# CD2BP2 (CD2 cytoplasmic tail binding protein 2) in Equus caballus

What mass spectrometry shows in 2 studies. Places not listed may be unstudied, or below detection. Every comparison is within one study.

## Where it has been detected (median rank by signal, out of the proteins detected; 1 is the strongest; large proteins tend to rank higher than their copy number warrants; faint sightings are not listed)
  myofibroblasts | no. 2000 of 3200 (1 study)
  superficial digital flexor tendon | no. 2400 of 4600 (1 study)
  common digital extensor tendon | no. 2300 of 3800 (1 study)
  deep digital flexor tendon | no. 2600 of 3900 (1 study)